hadh – Hydroxyacyl-CoA dehydrogenase, Xenopus tropicalis

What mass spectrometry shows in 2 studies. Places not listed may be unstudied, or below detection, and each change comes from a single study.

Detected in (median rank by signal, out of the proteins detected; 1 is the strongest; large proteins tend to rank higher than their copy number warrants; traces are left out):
embryo | #220 of 1900 (1 study)
toe tip | #870 of 2300 (1 study)
toe tip with claw | #1000 of 2100 (1 study)
back skin | #1200 of 2100 (1 study)